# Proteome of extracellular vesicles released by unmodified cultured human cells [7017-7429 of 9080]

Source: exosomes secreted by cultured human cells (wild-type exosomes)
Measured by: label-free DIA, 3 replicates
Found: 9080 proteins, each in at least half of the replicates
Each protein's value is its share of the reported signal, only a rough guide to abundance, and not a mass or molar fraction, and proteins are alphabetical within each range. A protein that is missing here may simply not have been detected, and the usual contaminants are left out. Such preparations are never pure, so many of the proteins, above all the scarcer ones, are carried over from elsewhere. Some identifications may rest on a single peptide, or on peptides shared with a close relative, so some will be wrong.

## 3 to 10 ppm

| Symbol | Protein name | Usual location |
| --- | --- | --- |
| A1CF | APOBEC1 complementation factor | nucleus and endoplasmic reticulum |
| AARS2 | Alanine--tRNA ligase, mitochondrial | mitochondrion |
| ACAP3 | Arf-GAP with coiled-coil, ANK repeat and PH domain-containing protein 3 |  |
| ADAM11 | Disintegrin and metalloproteinase domain-containing protein 11 | presynaptic cell membrane and perikaryon |
| ADGRB1 | Adhesion G protein-coupled receptor B1 | cell membrane and cell projection |
| ADPRHL1 | Inactive ADP-ribosyltransferase ARH2 | cytoplasm and myofibril |
| AIFM2 | Ferroptosis suppressor protein 1 | lipid droplet and cell membrane |
| AIG1 | Androgen-induced gene 1 protein | cell membrane |
| AKR1C2/AKR1C1 | Aldo-keto reductase family 1 member C2 | cytoplasm and cytosol |
| AMD1 | S-adenosylmethionine decarboxylase proenzyme |  |
| AP1AR | AP-1 complex-associated regulatory protein | Golgi and late endosome |
| APTX | Aprataxin | nucleus and nucleoplasm |
| ARFRP1 | ADP-ribosylation factor-related protein 1 | Golgi |
| ARHGAP11A | Rho GTPase-activating protein 11A | nucleus |
| ARHGAP45 | Rho GTPase-activating protein 45 | cytoplasm and cell projection |
| ARMC7 | Armadillo repeat-containing protein 7 |  |
| ARSK | Arylsulfatase K | secreted and lysosome |
| ATP1B2 | Sodium/potassium-transporting ATPase subunit beta-2 | cell membrane |
| ATP5MK | ATP synthase F(0) complex subunit k, mitochondrial | mitochondrion |
| B9D2 | B9 domain-containing protein 2 | cytoplasm and cytoskeleton |
| BCKDK | Branched-chain alpha-ketoacid dehydrogenase kinase | mitochondrion |
| BLM | RecQ-like DNA helicase BLM | nucleus |
| BLTP2 | Bridge-like lipid transfer protein family member 2 | cell membrane and endoplasmic reticulum |
| BSDC1 | BSD domain-containing protein 1 |  |
| BTBD7 | BTB/POZ domain-containing protein 7 | nucleus |
| C16orf87 | UPF0547 protein C16orf87 |  |
| C1orf122 | Uncharacterized protein C1orf122 |  |
| CACNA2D3 | Voltage-dependent calcium channel subunit alpha-2/delta-3 | membrane |
| CAPG | Macrophage-capping protein | nucleus and cytoplasm |
| CASKIN1 | Caskin-1 | cytoplasm |
| CCDC186 | Coiled-coil domain-containing protein 186 |  |
| CD36 | Platelet glycoprotein 4 | cell membrane and membrane raft |
| CD5L | CD5 antigen-like | secreted and cytoplasm |
| CDC42EP4 | Cdc42 effector protein 4 | endomembrane system and cytoplasm |
| CDKN2C | Cyclin-dependent kinase 4 inhibitor C |  |
| CENPU | Centromere protein U | cytoplasm and nucleus |
| CENPX | Centromere protein X | nucleus and chromosome |
| CEP104 | Centrosomal protein of 104 kDa | cell projection and cilium |
| CERK | Ceramide kinase | cytoplasm and cell membrane |
| CHTF8 | Chromosome transmission fidelity protein 8 homolog | nucleus |
| CNPY2 | Protein canopy homolog 2 | endoplasmic reticulum |
| CNTRL | Centriolin | cytoplasm and cytoskeleton |
| COBL | Protein cordon-bleu | cell membrane and cytoplasm |
| COL6A5 | Collagen alpha-5(VI) chain | secreted and extracellular space |
| COMT | Catechol O-methyltransferase | cytoplasm and cell membrane |
| COP1 | E3 ubiquitin-protein ligase COP1 | nucleus and cytoplasm |
| CORO2B | Coronin-2B | cytoplasm and cytoskeleton |
| CPNE7 | Copine-7 | cytoplasm and nucleus |
| CRAMP1 | Protein cramped-like | nucleus |
| CREG1 | Protein CREG1 | secreted |
| CRY2 | Cryptochrome-2 | cytoplasm and nucleus |
| CTF1 | Cardiotrophin-1 | secreted |
| CUSTOS | Protein CUSTOS | nucleus |
| CYB5D2 | Neuferricin | secreted |
| CYP2S1 | Cytochrome P450 2S1 | endoplasmic reticulum and microsome membrane |
| DAP3 | Small ribosomal subunit protein mS29 | mitochondrion |
| DARS2 | Aspartate--tRNA ligase, mitochondrial | mitochondrion |
| DDX10 | Probable ATP-dependent RNA helicase DDX10 | cytoplasm and nucleus |
| DEPDC1 | DEP domain-containing protein 1A | nucleus |
| DIDO1 | Death-inducer obliterator 1 | cytoplasm and nucleus |
| DLX5/DLX2 | Homeobox protein DLX-5 | nucleus |
| DNAJB5 | DnaJ homolog subfamily B member 5 |  |
| DNAJC11 | DnaJ homolog subfamily C member 11 | mitochondrion |
| DTNB | Dystrobrevin beta | cytoplasm and postsynaptic density |
| DYNLT2B | Dynein light chain Tctex-type protein 2B | dynein axonemal particle |
| E2F6 | Transcription factor E2F6 | nucleus |
| ECHS1 | Enoyl-CoA hydratase, mitochondrial | mitochondrion |
| EFCAB14 | EF-hand calcium-binding domain-containing protein 14 |  |
| EHHADH | Peroxisomal bifunctional enzyme | peroxisome |
| EIF4EBP1 | Eukaryotic translation initiation factor 4E-binding protein 1 | cytoplasm and nucleus |
| EPC2 | Enhancer of polycomb homolog 2 | nucleus |
| EPN2 | Epsin-2 | cytoplasm and cytoplasmic vesicle |
| ERC1 | ELKS/Rab6-interacting/CAST family member 1 | cytoplasm and cytoskeleton |
| ERG28 | Ergosterol biosynthetic protein 28 homolog | endoplasmic reticulum |
| ERICH1 | Glutamate-rich protein 1 |  |
| ERICH5 | Glutamate-rich protein 5 |  |
| FADD | FAS-associated death domain protein | cytoplasm |
| FAM136A | Protein FAM136A |  |
| FAM83B | Protein FAM83B | cytoplasm and membrane |
| FAR1 | Fatty acyl-CoA reductase 1 | peroxisome |
| FBXW2 | F-box/WD repeat-containing protein 2 |  |
| FCHSD1 | F-BAR and double SH3 domains protein 1 | cytoplasm and perikaryon |
| FEM1B | Protein fem-1 homolog B | cytoplasm and nucleus |
| FKBP8 | Peptidyl-prolyl cis-trans isomerase FKBP8 | mitochondrion |
| FMN2 | Formin-2 | cytoplasm and cytoskeleton |
| FUT4 | Alpha-(1,3)-fucosyltransferase 4 | Golgi |
| FZD3 | Frizzled-3 | membrane and cell membrane |
| GAB2 | GRB2-associated-binding protein 2 | cytoplasm and cell membrane |
| GAS6 | Growth arrest-specific protein 6 | secreted |
| GDPD1 | Lysophospholipase D GDPD1 | cytoplasm and membrane |
| GDPD5 | Glycerophosphodiester phosphodiesterase domain-containing protein 5 | endomembrane system and cytoplasm |
| GFM2 | Ribosome-releasing factor 2, mitochondrial | mitochondrion |
| GIPC3 | PDZ domain-containing protein GIPC3 |  |
| GLS | Glutaminase kidney isoform, mitochondrial | mitochondrion and cytoplasm |
| GNPDA2 | Glucosamine-6-phosphate deaminase 2 | cytoplasm |
| GPATCH1 | G patch domain-containing protein 1 |  |
| GRB14 | Growth factor receptor-bound protein 14 | cytoplasm and endosome membrane |
| GTPBP3 | 5-taurinomethyluridine-[tRNA] synthase subunit GTPB3, mitochondrial | mitochondrion and cytoplasm |
| GXYLT2 | Glucoside xylosyltransferase 2 | membrane |
| HARS2 | Histidine--tRNA ligase, mitochondrial | mitochondrion |
| HDAC7 | Histone deacetylase 7 | nucleus and cytoplasm |
| HMGCL | Hydroxymethylglutaryl-CoA lyase, mitochondrial | mitochondrion and peroxisome |
| HSD17B12 | Very-long-chain 3-oxoacyl-CoA reductase | endoplasmic reticulum |
| HSP90AA5P | Putative heat shock protein HSP 90-alpha A5 | cytoplasm |
| HYAL2 | Hyaluronidase-2 | cell membrane |
| IBTK | Inhibitor of Bruton tyrosine kinase | cytoplasm and membrane |
| IDH3A | Isocitrate dehydrogenase [NAD] subunit alpha, mitochondrial | mitochondrion |
| IFFO1 | Non-homologous end joining factor IFFO1 | nucleus and nucleoplasm |
| ILVBL | 2-hydroxyacyl-CoA lyase 2 | endoplasmic reticulum |
| ING1 | Inhibitor of growth protein 1 | nucleus |
| INHBB | Inhibin beta B chain | secreted |
| IQSEC2 | IQ motif and SEC7 domain-containing protein 2 | cytoplasm |
| ISCA2 | Iron-sulfur cluster assembly 2 homolog, mitochondrial | mitochondrion |
| ITPR1 | Inositol 1,4,5-trisphosphate-gated calcium channel ITPR1 | endoplasmic reticulum and cytoplasmic vesicle |
| JAG2 | Protein jagged-2 | membrane |
| JMJD8 | JmjC domain-containing protein 8 | endoplasmic reticulum and cytoplasm |
| KATNBL1 | KATNB1-like protein 1 | nucleus and cytoplasm |
| KCTD7 | BTB/POZ domain-containing protein KCTD7 | cell membrane and cytoplasm |
| KDM2B | Lysine-specific demethylase 2B | nucleus and nucleolus |
| KDM5A | Lysine-specific demethylase 5A | nucleus and nucleolus |
| KIAA1586 | E3 SUMO-protein ligase KIAA1586 |  |
| KIT | Mast/stem cell growth factor receptor Kit | cell membrane and cytoplasm |
| KLHL36 | Kelch-like protein 36 |  |
| KRR1 | KRR1 small subunit processome component homolog | nucleus and nucleolus |
| KRT7 | Keratin, type II cytoskeletal 7 | cytoplasm |
| LBR | Delta(14)-sterol reductase LBR | nucleus and endoplasmic reticulum |
| LDHC | L-lactate dehydrogenase C chain | cytoplasm |
| LGI1 | Leucine-rich glioma-inactivated protein 1 | secreted and synapse |
| LHPP | Phospholysine phosphohistidine inorganic pyrophosphate phosphatase | cytoplasm and nucleus |
| LIMK2 | LIM domain kinase 2 | cytoplasm and cytoskeleton |
| LPGAT1 | Acyl-CoA:lysophosphatidylglycerol acyltransferase 1 | endoplasmic reticulum |
| LRP1B | Low-density lipoprotein receptor-related protein 1B | membrane |
| LRRC34 | Leucine-rich repeat-containing protein 34 | nucleus and nucleolus |
| MAGT1 | Dolichyl-diphosphooligosaccharide--protein glycosyltransferase subunit MAGT1 | cell membrane and endoplasmic reticulum |
| MAN1B1 | Endoplasmic reticulum mannosyl-oligosaccharide 1,2-alpha-mannosidase | endoplasmic reticulum |
| MAOA | Amine oxidase [flavin-containing] A | mitochondrion |
| MAP4K2 | Mitogen-activated protein kinase kinase kinase kinase 2 | cytoplasm and basolateral cell membrane |
| MATN3 | Matrilin-3 | secreted |
| MATN4 | Matrilin-4 | secreted |
| MBTD1 | MBT domain-containing protein 1 | nucleus and chromosome |
| MCL1 | Induced myeloid leukemia cell differentiation protein Mcl-1 | membrane and cytoplasm |
| MED21 | Mediator of RNA polymerase II transcription subunit 21 | nucleus |
| MED7 | Mediator of RNA polymerase II transcription subunit 7 | nucleus |
| MINDY2 | Ubiquitin carboxyl-terminal hydrolase MINDY-2 |  |
| MIPEP | Mitochondrial intermediate peptidase | mitochondrion |
| MLLT1 | Protein ENL | nucleus |
| MLXIP | MLX-interacting protein | cytoplasm and nucleus |
| MMACHC | Cyanocobalamin reductase / alkylcobalamin dealkylase | cytoplasm and cytosol |
| MRPL22 | Large ribosomal subunit protein uL22m | mitochondrion |
| MRPL46 | Large ribosomal subunit protein mL46 | mitochondrion |
| MRPL9 | Large ribosomal subunit protein bL9m | mitochondrion |
| MRPS6 | Small ribosomal subunit protein bS6m | mitochondrion |
| MT2A/MT1G/MT1X | Metallothionein-2 |  |
| MTFR1L | Mitochondrial fission regulator 1-like | mitochondrion |
| MYO19 | Unconventional myosin-XIX | mitochondrion and cytoplasm |
| NAIP | Baculoviral IAP repeat-containing protein 1 |  |
| NAT9 | Alpha/beta-tubulin-N-acetyltransferase 9 |  |
| NATD1 | Protein NATD1 |  |
| NAXD | ATP-dependent (S)-NAD(P)H-hydrate dehydratase | mitochondrion |
| NDUFAF4 | NADH dehydrogenase [ubiquinone] 1 alpha subcomplex assembly factor 4 | mitochondrion and membrane |
| NENF | Neudesin | secreted and extracellular space |
| NKAPD1 | Uncharacterized protein NKAPD1 |  |
| NLRP9 | NACHT, LRR and PYD domains-containing protein 9 | cytoplasm and inflammasome |
| NMI | N-myc-interactor | cytoplasm and nucleus |
| NOG | Noggin | secreted |
| NOM1 | Nucleolar MIF4G domain-containing protein 1 | nucleus and nucleolus |
| NOS1AP | Carboxyl-terminal PDZ ligand of neuronal nitric oxide synthase protein | cell projection and filopodium |
| NPL | N-acetylneuraminate lyase | cytoplasm |
| NSMCE2 | E3 SUMO-protein ligase NSE2 | nucleus and chromosome |
| NTAQ1 | Protein N-terminal glutamine amidohydrolase | cytoplasm and cytosol |
| NUDT15 | Nucleotide triphosphate diphosphatase NUDT15 |  |
| NUDT3 | Diphosphoinositol polyphosphate phosphohydrolase 1 | cytoplasm and nucleus |
| ODC1 | Ornithine decarboxylase |  |
| ORM1/ORM2 | Alpha-1-acid glycoprotein 1 | secreted |
| PABIR2 | PABIR family member 2 |  |
| PCDHB14 | Protocadherin beta-14 | cell membrane |
| PCGF1 | Polycomb group RING finger protein 1 | nucleus |
| PHF20L1 | PHD finger protein 20-like protein 1 | nucleus |
| PHOSPHO1 | Phosphoethanolamine/phosphocholine phosphatase | extracellular vesicle |
| PKLR | Pyruvate kinase PKLR |  |
| PKNOX1 | Homeobox protein PKNOX1 | nucleus |
| PLAUR | Urokinase plasminogen activator surface receptor | cell membrane and cell projection |
| PLEKHF2 | Pleckstrin homology domain-containing family F member 2 | early endosome membrane and endoplasmic reticulum |
| PLEKHG5 | Pleckstrin homology domain-containing family G member 5 | cytoplasm and perinuclear region |
| PNMA6A | Paraneoplastic antigen-like protein 6A |  |
| POGLUT1 | Protein O-glucosyltransferase 1 | endoplasmic reticulum |
| POGLUT3 | Protein O-glucosyltransferase 3 | endoplasmic reticulum |
| POLL | DNA polymerase lambda | nucleus and chromosome |
| POSTN | Periostin | Golgi and secreted |
| PPP1R13B | Apoptosis-stimulating of p53 protein 1 | cytoplasm and nucleus |
| PPP1R15A | Protein phosphatase 1 regulatory subunit 15A | endoplasmic reticulum and mitochondrion |
| PPP1R3E | Protein phosphatase 1 regulatory subunit 3E |  |
| PRELP | Prolargin | secreted and extracellular space |
| PRR7 | Proline-rich protein 7 | cell membrane and postsynaptic cell membrane |
| PTP4A3 | Protein tyrosine phosphatase type IVA 3 | cell membrane and early endosome |
| PTPDC1 | Protein tyrosine phosphatase domain-containing protein 1 |  |
| PTTG1/PTTG2 | Securin | cytoplasm and nucleus |
| RAB1C | Putative Ras-related protein Rab-1C | membrane and cytoplasm |
| RAB31 | Ras-related protein Rab-31 | Golgi and early endosome |
| RAB3IL1 | Guanine nucleotide exchange factor for Rab-3A |  |
| RAB4B | Ras-related protein Rab-4B | cell membrane and early endosome membrane |
| RADIL | Ras-associating and dilute domain-containing protein |  |
| RBM20 | RNA-binding protein 20 | nucleus and cytoplasm |
| RGS7 | Regulator of G-protein signaling 7 | cytoplasm and cytosol |
| RIMKLB | Beta-citrylglutamate synthase B | cytoplasm |
| RNASEH1 | Ribonuclease H1 | cytoplasm |
| RNF169 | E3 ubiquitin-protein ligase RNF169 | chromosome and nucleus |
| RRAGD | Ras-related GTP-binding protein D | cytoplasm and nucleus |
| RRP8 | Ribosomal RNA-processing protein 8 | nucleus and nucleolus |
| RTEL1 | Regulator of telomere elongation helicase 1 | nucleus |
| RWDD2A | RWD domain-containing protein 2A |  |
| SCAP | Sterol regulatory element-binding protein cleavage-activating protein | endoplasmic reticulum and Golgi |
| SCD | Stearoyl-CoA desaturase | endoplasmic reticulum |
| SCUBE3 | Signal peptide, CUB and EGF-like domain-containing protein 3 | secreted and cell surface |
| SEC22A | Vesicle-trafficking protein SEC22a | endoplasmic reticulum |
| SEC61B | Protein transport protein Sec61 subunit beta | endoplasmic reticulum |
| SEMA6A | Semaphorin-6A | cell membrane |
| SETD6 | N-lysine methyltransferase SETD6 | nucleus |
| SH2D4A | SH2 domain-containing protein 4A | cytoplasm |
| SH3GL2 | Endophilin-A1 | cytoplasm and membrane |
| SHC2 | SHC-transforming protein 2 |  |
| SIX4 | Homeobox protein SIX4 | nucleus and cytoplasm |
| SLC25A10 | Mitochondrial dicarboxylate carrier | mitochondrion |
| SLC2A13 | Proton myo-inositol cotransporter | cell membrane |
| SLC2A2 | Solute carrier family 2, facilitated glucose transporter member 2 | cell membrane |
| SLC35E1 | Solute carrier family 35 member E1 | membrane |
| SLC9A1 | Sodium/hydrogen exchanger 1 | cell membrane and basolateral cell membrane |
| SLX4 | Structure-specific endonuclease subunit SLX4 | nucleus |
| SMAD1 | Mothers against decapentaplegic homolog 1 | cytoplasm and nucleus |
| SMNDC1 | Survival of motor neuron-related-splicing factor 30 | nucleus and cajal body |
| SOWAHA | Ankyrin repeat domain-containing protein SOWAHA |  |
| SPATA2 | Spermatogenesis-associated protein 2 | cytoplasm and nucleus |
| SPRING1 | SREBP regulating gene protein | Golgi |
| SREK1 | Splicing regulatory glutamine/lysine-rich protein 1 | nucleus |
| SRGAP3 | SLIT-ROBO Rho GTPase-activating protein 3 |  |
| SS18 | Protein SSXT | nucleus |
| ST6GALNAC4 | Alpha-N-acetyl-neuraminyl-2,3-beta-galactosyl-1,3-N-acetyl-galactosaminide alpha-2,6-sialyltransferase | Golgi |
| STBD1 | Starch-binding domain-containing protein 1 | preautophagosomal structure membrane and endoplasmic reticulum |
| STEAP1 | STEAP1 protein | endosome membrane and cell membrane |
| STK16 | Serine/threonine-protein kinase 16 | cytoplasm and perinuclear region |
| STK32C | Serine/threonine-protein kinase 32C |  |
| STX1B | Syntaxin-1B | membrane and nucleus |
| SUCO | SUN domain-containing ossification factor | rough endoplasmic reticulum membrane |
| SVBP | Small vasohibin-binding protein | cytoplasm and secreted |
| TAFAZZIN | Tafazzin | mitochondrion and cytoplasm |
| TBC1D14 | TBC1 domain family member 14 | Golgi |
| TFAM | Transcription factor A, mitochondrial | mitochondrion |
| TGFB3 | Transforming growth factor beta-3 proprotein | secreted and extracellular space |
| THBS2 | Thrombospondin-2 |  |
| TICRR | Treslin | nucleus |
| TLL2 | Tolloid-like protein 2 | secreted |
| TMEM258 | Dolichyl-diphosphooligosaccharide--protein glycosyltransferase subunit TMEM258 | membrane and endoplasmic reticulum |
| TNFRSF12A | Tumor necrosis factor receptor superfamily member 12A | membrane |
| TRAF3IP2 | E3 ubiquitin ligase TRAF3IP2 |  |
| TRDMT1 | tRNA (cytosine(38)-C(5))-methyltransferase | cytoplasm |
| TRIM41 | E3 ubiquitin-protein ligase TRIM41 | cytoplasm and nucleus |
| TRIM6 | Tripartite motif-containing protein 6 | cytoplasm |
| TSNAXIP1 | Translin-associated factor X-interacting protein 1 | cytoplasm and perinuclear region |
| TSPAN31 | Tetraspanin-31 | membrane |
| TST | Thiosulfate sulfurtransferase | mitochondrion |
| TTC31 | Tetratricopeptide repeat protein 31 |  |
| UBE2S | Ubiquitin-conjugating enzyme E2 S |  |
| UQCC6 | Ubiquinol-cytochrome c reductase complex assembly factor 6 | mitochondrion |
| USP53 | Ubiquitin carboxyl-terminal hydrolase 53 | cell junction and tight junction |
| VKORC1 | Vitamin K epoxide reductase complex subunit 1 | endoplasmic reticulum |
| WASF3 | Actin-binding protein WASF3 | cytoplasm and cytoskeleton |
| WWOX | WW domain-containing oxidoreductase | cytoplasm and nucleus |
| YLPM1 | YLP motif-containing protein 1 | nucleus |
| ZBED4 | Zinc finger BED domain-containing protein 4 | nucleus and cytoplasm |
| ZBTB43 | Zinc finger and BTB domain-containing protein 43 | nucleus |
| ZDHHC9 | Palmitoyltransferase ZDHHC9 | endoplasmic reticulum and Golgi |
| ZFP64 | Zinc finger protein 64 | nucleus |
| ZHX1 | Zinc fingers and homeoboxes protein 1 | nucleus |
| ZHX2 | Zinc fingers and homeoboxes protein 2 | nucleus |
| ZNF114 | Zinc finger protein 114 | nucleus |
| ZNF317 | Zinc finger protein 317 | nucleus |
| ZNF507 | Zinc finger protein 507 | nucleus |
| ZNF646 | Zinc finger protein 646 | nucleus |
| ZNF655 | Zinc finger protein 655 | nucleus |
| ZNF746 | Zinc finger protein 746 | cytoplasm and nucleus |

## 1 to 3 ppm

| Gene | Protein name | Usual location |
| --- | --- | --- |
| ABLIM3 | Actin-binding LIM protein 3 | cytoplasm |
| ACVR2B | Activin receptor type-2B | cell membrane |
| ADCYAP1R1 | Pituitary adenylate cyclase-activating polypeptide type I receptor | cell membrane |
| AHCYL2 | Adenosylhomocysteinase 3 | cytoplasm and microsome |
| ALKBH7 | Alpha-ketoglutarate-dependent dioxygenase alkB homolog 7, mitochondrial | mitochondrion |
| ANKRD13C | Ankyrin repeat domain-containing protein 13C | endoplasmic reticulum |
| ARHGAP42 | Rho GTPase-activating protein 42 |  |
| ARHGEF37 | Rho guanine nucleotide exchange factor 37 |  |
| ARK2N | Protein ARK2N | nucleus |
| BCOR | BCL-6 corepressor | nucleus |
| BICRA | BRD4-interacting chromatin-remodeling complex-associated protein | nucleus |
| BRPF1 | Peregrin | nucleus and chromosome |
| BTBD9 | BTB/POZ domain-containing protein 9 |  |
| BTG1 | Protein BTG1 |  |
| BUD23 | 18S rRNA (guanine-N(7))-methyltransferase | nucleus and nucleoplasm |
| CAMLG | Guided entry of tail-anchored proteins factor CAMLG | endoplasmic reticulum |
| CCDC32 | Coiled-coil domain-containing protein 32 | membrane and coated pit |
| CDK20 | Cyclin-dependent kinase 20 | nucleus and cytoplasm |
| CDKN2AIPNL | CDKN2AIP N-terminal-like protein |  |
| CENPT | Centromere protein T | nucleus and chromosome |
| CEP170B | Centrosomal protein of 170 kDa protein B | cytoplasm and cytoskeleton |
| CIR1 | Corepressor interacting with RBPJ 1 | nucleus and cytoplasm |
| CKM | Creatine kinase M-type | cytoplasm |
| CLPP | ATP-dependent Clp protease proteolytic subunit, mitochondrial | mitochondrion |
| CRTC2 | CREB-regulated transcription coactivator 2 | cytoplasm and nucleus |
| CSGALNACT2 | Chondroitin sulfate N-acetylgalactosaminyltransferase 2 | Golgi |
| CTSA | Lysosomal protective protein | lysosome |
| DAPK3 | Death-associated protein kinase 3 | nucleus and pml body |
| DENND2B | DENN domain-containing protein 2B | cytoplasm and cell cortex |
| DIXDC1 | Dixin | cell junction and focal adhesion |
| DLK2 | Protein delta homolog 2 | membrane |
| E2F5 | Transcription factor E2F5 | nucleus |
| EBP | 3-beta-hydroxysteroid-Delta(8),Delta(7)-isomerase | endoplasmic reticulum and nucleus |
| ECH1 | Delta(3,5)-Delta(2,4)-dienoyl-CoA isomerase, mitochondrial | mitochondrion and peroxisome |
| ENPEP | Glutamyl aminopeptidase | cell membrane |
| ERF | ETS domain-containing transcription factor ERF | nucleus |
| FAM3A | Protein FAM3A | secreted |
| FBXO10 | F-box only protein 10 | cytoplasm |
| GALNS | N-acetylgalactosamine-6-sulfatase | lysosome |
| GALT | Galactose-1-phosphate uridylyltransferase |  |
| GANC | Neutral alpha-glucosidase C |  |
| GIGYF1 | GRB10-interacting GYF protein 1 |  |
| GORASP1 | Golgi reassembly-stacking protein 1 | Golgi and endoplasmic reticulum |
| GPR37 | Prosaposin receptor GPR37 | cell projection and dendrite |
| GYG2 | Glycogenin-2 | cytoplasm and nucleus |
| HLA-F | HLA class I histocompatibility antigen, alpha chain F | cell membrane and early endosome membrane |
| HPSE | Heparanase | lysosome and secreted |
| INPP4B | Inositol polyphosphate 4-phosphatase type II |  |
| KIAA0513 | Uncharacterized protein KIAA0513 | cytoplasm |
| KICS2 | KICSTOR subunit 2 | lysosome |
| KLHDC8B | Kelch domain-containing protein 8B | cytoplasm and midbody |
| L3MBTL3 | Lethal(3)malignant brain tumor-like protein 3 | nucleus |
| LACTB | Serine beta-lactamase-like protein LACTB, mitochondrial | mitochondrion |
| LINS1 | Protein Lines homolog 1 |  |
| LOXL1 | Lysyl oxidase homolog 1 | secreted and extracellular space |
| LPCAT3 | Lysophospholipid acyltransferase 5 | endoplasmic reticulum |
| LRP11 | Low-density lipoprotein receptor-related protein 11 | membrane |
| MAPT | Microtubule-associated protein tau | cytoplasm and cytosol |
| MCM8 | DNA helicase MCM8 | nucleus and chromosome |
| MEIS1 | Homeobox protein Meis1 | nucleus |
| METTL22 | Methyltransferase-like protein 22 | nucleus |
| METTL8 | tRNA N(3)-cytidine methyltransferase METTL8, mitochondrial | mitochondrion |
| MMP16 | Matrix metalloproteinase-16 | cell membrane and secreted |
| MRFAP1 | MORF4 family-associated protein 1 | nucleus and cytoplasm |
| MRPL4 | Large ribosomal subunit protein uL4m | mitochondrion |
| MRPL58 | Large ribosomal subunit protein mL62 | mitochondrion |
| MRPS12 | Small ribosomal subunit protein uS12m | mitochondrion |
| MXRA8 | Matrix remodeling-associated protein 8 | cell membrane and cell junction |
| N4BP2L2 | NEDD4-binding protein 2-like 2 |  |
| NDUFV2 | NADH dehydrogenase [ubiquinone] flavoprotein 2, mitochondrial | mitochondrion |
| NEGR1 | Neuronal growth regulator 1 | cell membrane |
| NFYC | Nuclear transcription factor Y subunit gamma | nucleus |
| NR2C2 | Nuclear receptor subfamily 2 group C member 2 | nucleus |
| NRTN | Neurturin | secreted |
| NSRP1 | Nuclear speckle splicing regulatory protein 1 | nucleus |
| NSUN3 | tRNA (cytosine(34)-C(5))-methyltransferase, mitochondrial | mitochondrion |
| NUDT14 | Uridine diphosphate glucose pyrophosphatase NUDT14 | cytoplasm |
| OCC1 | Overexpressed in colon carcinoma 1 protein |  |
| PDF | Peptide deformylase, mitochondrial | mitochondrion |
| PET117 | Protein PET117 homolog, mitochondrial | mitochondrion |
| PGAP4 | GPI-N-acetylgalactosamine transferase PGAP4 | Golgi |
| PIDD1 | p53-induced death domain-containing protein 1 | cytoplasm and nucleus |
| PLEKHA8 | Pleckstrin homology domain-containing family A member 8 | Golgi and membrane |
| PLEKHJ1 | Pleckstrin homology domain-containing family J member 1 |  |
| POLR2K | DNA-directed RNA polymerases I, II, and III subunit RPABC4 | nucleus and nucleolus |
| POM121C/POM121 | Nuclear envelope pore membrane protein POM 121C | nucleus and nuclear pore complex |
| PRKD1 | Serine/threonine-protein kinase D1 | cytoplasm and cell membrane |
| PTPMT1 | Phosphatidylglycerophosphatase and protein-tyrosine phosphatase 1 | mitochondrion |
| RAD54L | DNA repair and recombination protein RAD54-like | nucleus |
| RAPGEF5 | Rap guanine nucleotide exchange factor 5 | nucleus |
| RASSF7 | Ras association domain-containing protein 7 | cytoplasm and cytoskeleton |
| RC3H2 | Roquin-2 | cytoplasm and p-body |
| RIPK2 | Receptor-interacting serine/threonine-protein kinase 2 | cytoplasm and cell membrane |
| RLIM | E3 ubiquitin-protein ligase RLIM | nucleus |
| RNF166 | E3 ubiquitin-protein ligase RNF166 | cytoplasm |
| RPN2 | Dolichyl-diphosphooligosaccharide--protein glycosyltransferase subunit 2 | endoplasmic reticulum |
| RPS6KA4 | Ribosomal protein S6 kinase alpha-4 | nucleus |
| RUNDC1 | RUN domain-containing protein 1 |  |
| RYK | Tyrosine-protein kinase RYK | membrane and nucleus |
| SDC1 | Syndecan-1 | membrane and secreted |
| SESN1 | Sestrin-1 | nucleus and cytoplasm |
| SHB | SH2 domain-containing adapter protein B | cytoplasm and cell membrane |
| SIAE | Sialate O-acetylesterase | lysosome and cytoplasm |
| SIX1 | Homeobox protein SIX1 | nucleus and cytoplasm |
| SLC23A2 | Solute carrier family 23 member 2 | cell membrane |
| SLC25A22 | Mitochondrial glutamate carrier 1 | mitochondrion |
| SLC6A11 | Sodium- and chloride-dependent GABA transporter 3 | cell membrane |
| SNX16 | Sorting nexin-16 | early endosome membrane and late endosome membrane |
| SOAT1 | Sterol O-acyltransferase 1 | endoplasmic reticulum |
| STARD3 | StAR-related lipid transfer protein 3 | late endosome membrane |
| STAT4 | Signal transducer and activator of transcription 4 | cytoplasm and nucleus |
| SWSAP1 | ATPase SWSAP1 | nucleus |
| TAF10 | Transcription initiation factor TFIID subunit 10 | nucleus |
| TAF4 | Transcription initiation factor TFIID subunit 4 | nucleus |
| TESK1 | Dual specificity testis-specific protein kinase 1 | cytoplasm and perinuclear region |
| TET2 | Methylcytosine dioxygenase TET2 | nucleus and chromosome |
| TGFBR2 | TGF-beta receptor type-2 | cell membrane and membrane raft |
| TIMM8A | Mitochondrial import inner membrane translocase subunit Tim8 A | mitochondrion |
| TMT1B | Thiol S-methyltransferase TMT1B | endoplasmic reticulum and lipid droplet |
| TTLL4 | Tubulin monoglutamylase TTLL4 | cytoplasm and cell projection |
| TULP3 | Tubby-related protein 3 | nucleus and cell membrane |
| URB2 | Unhealthy ribosome biogenesis protein 2 homolog | nucleus and nucleolus |
| USE1 | Vesicle transport protein USE1 | endoplasmic reticulum |
| USF2 | Upstream stimulatory factor 2 | nucleus |
| YAP1 | Transcriptional coactivator YAP1 | cytoplasm and nucleus |
| ZHX3 | Zinc fingers and homeoboxes protein 3 | nucleus |
| ZNF217 | Zinc finger protein 217 | nucleus |
| ZNF384 | Zinc finger protein 384 | nucleus |
| ZNF526 | Zinc finger protein 526 | nucleus |
| ZNF638 | Zinc finger protein 638 | nucleus |
| ZNF670 | Zinc finger protein 670 | nucleus |
| ZNF680 | Zinc finger protein 680 | nucleus |
| ZNRF1 | E3 ubiquitin-protein ligase ZNRF1 | endosome and lysosome |